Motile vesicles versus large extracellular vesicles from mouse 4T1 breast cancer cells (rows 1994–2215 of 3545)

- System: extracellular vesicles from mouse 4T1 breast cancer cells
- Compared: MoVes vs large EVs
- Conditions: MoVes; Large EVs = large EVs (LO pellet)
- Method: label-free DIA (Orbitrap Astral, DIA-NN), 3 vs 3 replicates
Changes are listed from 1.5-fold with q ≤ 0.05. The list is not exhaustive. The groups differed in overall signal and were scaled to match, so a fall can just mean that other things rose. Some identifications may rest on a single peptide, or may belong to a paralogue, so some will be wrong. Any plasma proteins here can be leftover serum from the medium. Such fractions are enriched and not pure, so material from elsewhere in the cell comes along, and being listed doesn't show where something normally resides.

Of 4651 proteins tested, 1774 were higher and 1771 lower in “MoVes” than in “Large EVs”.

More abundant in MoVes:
- Tmem147: 3.9x, 3/3 agree
- Smurf1: 3.9x, 3/3 agree
- Tmx3: 3.9x, 3/3 agree
- Traf2: 3.9x, 2/2 agree
- Slc25a26: 3.9x, 3/3 agree
- Piezo1: 3.8x, 3/3 agree
- Tmem126a: 3.8x, 3/3 agree
- Mcoln1: 3.8x, 3/3 agree
- Gdpd5: 3.8x, 3/3 agree
- Cox7c: 3.8x, 3/3 agree
- Sorcs2: 3.8x, 3/3 agree
- Lipa: 3.8x, 3/3 agree
- Chst14: 3.8x, 3/3 agree
- Tmed2: 3.8x, 3/3 agree
- Cant1: 3.8x, 3/3 agree
- Vti1b: 3.8x, 3/3 agree
- Pigw: 3.8x, 3/3 agree
- Pigs: 3.8x, 3/3 agree
- Lpar6: 3.8x, 3/3 agree
- Spred1: 3.8x, 3/3 agree
- Mfsd8: 3.8x, 3/3 agree
- Pcyox1: 3.8x, 3/3 agree
- Cldn9: 3.8x, 3/3 agree
- Tmem161b: 3.8x, 3/3 agree
- Ptdss1: 3.8x, 3/3 agree
- Higd2a: 3.8x, 2/2 agree
- Nudt19: 3.8x, 3/3 agree
- Col8a1: 3.8x, 3/3 agree
- Glt8d1: 3.8x, 3/3 agree
- Ndufb4: 3.8x, 3/3 agree
- Lman2: 3.8x, 3/3 agree
- Gdpd1: 3.8x, 3/3 agree
- Coq2: 3.7x, 3/3 agree
- Leprotl1: 3.7x, 3/3 agree
- Lrrc58: 3.7x, 2/2 agree
- Sema7a: 3.7x, 2/2 agree
- Sdhd: 3.7x, 3/3 agree
- Tlr4: 3.7x, 3/3 agree
- App: 3.7x, 3/3 agree
- Mfsd6: 3.7x, 3/3 agree
- Htra2: 3.7x, 3/3 agree
- Krtcap2: 3.7x, 3/3 agree
- Bri3: 3.7x, 3/3 agree
- Axl: 3.7x, 3/3 agree
- Stard3nl: 3.7x, 3/3 agree
- Snap29: 3.7x, 3/3 agree
- Mthfd1l: 3.7x, 3/3 agree
- Emc7: 3.7x, 3/3 agree
- Acot13: 3.7x, 3/3 agree
- Stbd1: 3.7x, 3/3 agree
- Tmem68: 3.6x, 2/2 agree
- Lrp5: 3.6x, 3/3 agree
- Pigk: 3.6x, 3/3 agree
- Ifitm2: 3.6x, 3/3 agree
- Atp5pd: 3.6x, 3/3 agree
- Lmf1: 3.6x, 3/3 agree
- Slc25a42: 3.6x, 3/3 agree
- Elovl7: 3.6x, 3/3 agree
- Slc36a1: 3.6x, 3/3 agree
- Jag1: 3.6x, 3/3 agree
- Man1b1: 3.6x, 3/3 agree
- Hdhd3: 3.6x, 3/3 agree
- Pomt2: 3.6x, 3/3 agree
- Dus2: 3.6x, 3/3 agree
- Slc35b1: 3.6x, 3/3 agree
- Pkd2: 3.6x, 3/3 agree
- Fam234b: 3.6x, 3/3 agree
- Ankzf1: 3.6x, 3/3 agree
- Ptprj: 3.5x, 3/3 agree
- Fkrp: 3.5x, 3/3 agree
- Alg6: 3.5x, 3/3 agree
- Slc19a2: 3.5x, 3/3 agree
- Spcs1: 3.5x, 3/3 agree
- Apmap: 3.5x, 3/3 agree
- Pgap1: 3.5x, 3/3 agree
- Cd47: 3.5x, 3/3 agree
- Flna: 3.5x, 3/3 agree
- Tnfrsf1b: 3.5x, 3/3 agree
- Ddr2: 3.5x, 3/3 agree
- Erbb2: 3.5x, 3/3 agree
- Atp5pb: 3.5x, 3/3 agree
- Lipt1: 3.5x, 3/3 agree
- Fuca2: 3.5x, 3/3 agree
- Prss8: 3.5x, 3/3 agree
- Scarb2: 3.5x, 3/3 agree
- Snap23: 3.4x, 3/3 agree
- P2rx7: 3.4x, 3/3 agree
- Diablo: 3.4x, 3/3 agree
- Fam162a: 3.4x, 3/3 agree
- Dcbld1: 3.4x, 2/2 agree
- Clstn1: 3.4x, 3/3 agree
- Igfbp7: 3.4x, 3/3 agree
- Nipsnap1: 3.4x, 3/3 agree
- Ddx20: 3.4x, 2/2 agree
- Slc38a7: 3.4x, 3/3 agree
- Ttyh2: 3.4x, 3/3 agree
- Bsg: 3.4x, 3/3 agree
- Dad1: 3.4x, 3/3 agree
- Sfxn5: 3.4x, 3/3 agree
- Serinc1: 3.4x, 3/3 agree
- Myadm: 3.4x, 3/3 agree
- Cfb: 3.4x, 3/3 agree
- Stt3a: 3.4x, 3/3 agree
- Abhd12: 3.3x, 3/3 agree
- Zdhhc9: 3.3x, 3/3 agree
- Nlrx1: 3.3x, 3/3 agree
- Ndufc2: 3.3x, 3/3 agree
- Sel1l: 3.3x, 3/3 agree
- Rpn2: 3.3x, 3/3 agree
- Ig kappa chain V-II region 26-10 (P01631): 3.3x, 2/2 agree
- Ncln: 3.3x, 3/3 agree

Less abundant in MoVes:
- Golph3: 3.5x, 3/3 agree
- Rbm39: 3.5x, 3/3 agree
- Vps36: 3.5x, 3/3 agree
- Trappc9: 3.5x, 2/2 agree
- Gys1: 3.5x, 3/3 agree
- Fkbp3: 3.5x, 3/3 agree
- Asap2: 3.5x, 3/3 agree
- Acly: 3.5x, 3/3 agree
- Rabggtb: 3.5x, 3/3 agree
- Aacs: 3.5x, 3/3 agree
- Rps6ka1: 3.4x, 3/3 agree
- Smad2: 3.4x, 2/2 agree
- Ckap5: 3.4x, 3/3 agree
- Kif1c: 3.4x, 2/2 agree
- Cdk2: 3.4x, 3/3 agree
- Ahsa1: 3.4x, 3/3 agree
- Chm: 3.4x, 3/3 agree
- Nae1: 3.4x, 3/3 agree
- Hip1: 3.4x, 3/3 agree
- Smg8: 3.4x, 3/3 agree
- Ugp2: 3.4x, 3/3 agree
- Vapa: 3.4x, 3/3 agree
- Ap1s3: 3.4x, 3/3 agree
- Ppp3ca: 3.4x, 3/3 agree
- Eif4a2: 3.4x, 3/3 agree
- Ppat: 3.4x, 3/3 agree
- Bcl2: 3.4x, 2/2 agree
- Pabpc1: 3.4x, 3/3 agree
- Spr: 3.4x, 3/3 agree
- Ppfibp1: 3.4x, 3/3 agree
- Ahcyl1: 3.4x, 3/3 agree
- Wdr44: 3.3x, 3/3 agree
- Wdr11: 3.3x, 3/3 agree
- Ppm1f: 3.3x, 2/2 agree
- Phip: 3.3x, 2/2 agree
- Nfkb1: 3.3x, 3/3 agree
- Trappc6b: 3.3x, 3/3 agree
- Rhpn2: 3.3x, 3/3 agree
- Dnase1l1: 3.3x, 3/3 agree
- Tbc1d15: 3.3x, 3/3 agree
- Ipo13: 3.3x, 2/2 agree
- Sh3gl1: 3.3x, 3/3 agree
- Rab13: 3.3x, 3/3 agree
- Trappc3: 3.3x, 3/3 agree
- Rab31: 3.3x, 3/3 agree
- Ppme1: 3.3x, 3/3 agree
- Git1: 3.3x, 3/3 agree
- Agap3: 3.3x, 3/3 agree
- Acat2: 3.3x, 3/3 agree
- Cryzl1: 3.3x, 3/3 agree
- Washc2: 3.3x, 3/3 agree
- Usp5: 3.3x, 3/3 agree
- Chkb: 3.3x, 2/2 agree
- Rraga: 3.2x, 3/3 agree
- Arhgap18: 3.2x, 3/3 agree
- Bud31: 3.2x, 2/2 agree
- Scd2: 3.2x, 2/2 agree
- Pdcd5: 3.2x, 3/3 agree
- Arhgef10l: 3.2x, 3/3 agree
- Faf2: 3.2x, 2/2 agree
- G6pdx: 3.2x, 3/3 agree
- Trim16: 3.2x, 3/3 agree
- Cul2: 3.2x, 3/3 agree
- Rbm8a: 3.2x, 3/3 agree
- Ldlrap1: 3.2x, 3/3 agree
- Acbd6: 3.2x, 2/2 agree
- Fen1: 3.2x, 3/3 agree
- Atxn10: 3.2x, 3/3 agree
- Eloc: 3.2x, 3/3 agree
- Nemf: 3.2x, 2/2 agree
- Ahcyl2: 3.2x, 3/3 agree
- Ybx3: 3.2x, 2/2 agree
- Mvk: 3.2x, 3/3 agree
- Adrm1: 3.2x, 3/3 agree
- Chka: 3.2x, 3/3 agree
- Pcolce2: 3.2x, 3/3 agree
- Tbcd: 3.2x, 2/2 agree
- Eif4g1: 3.1x, 3/3 agree
- Trappc12: 3.1x, 3/3 agree
- Fmnl3: 3.1x, 3/3 agree
- Cops7a: 3.1x, 3/3 agree
- Carnmt1: 3.1x, 3/3 agree
- Stat1: 3.1x, 3/3 agree
- Swap70: 3.1x, 3/3 agree
- Ola1: 3.1x, 3/3 agree
- Ptges3: 3.1x, 3/3 agree
- Dhfr: 3.1x, 3/3 agree
- Rheb: 3.1x, 3/3 agree
- Nf1: 3.1x, 3/3 agree
- Ankrd17: 3.1x, 3/3 agree
- Spag9: 3.1x, 3/3 agree
- Etf1: 3.1x, 3/3 agree
- Adh5: 3.1x, 3/3 agree
- Arhgef1: 3.1x, 3/3 agree
- Oga: 3.1x, 3/3 agree
- Fhl2: 3.1x, 3/3 agree
- Strn3: 3.1x, 3/3 agree
- Dync1i2: 3x, 3/3 agree
- Cfap20: 3x, 3/3 agree
- St13: 3x, 3/3 agree
- Nmral1: 3x, 3/3 agree
- Pcyt2: 3x, 3/3 agree
- Phpt1: 3x, 3/3 agree
- Eif4g2: 3x, 3/3 agree
- Ahcy: 3x, 3/3 agree
- Elmo3: 3x, 3/3 agree
- Abhd17a: 3x, 3/3 agree
- Septin6: 3x, 3/3 agree
- Mtor: 3x, 3/3 agree
- Adss2: 3x, 3/3 agree
- Stx6: 3x, 3/3 agree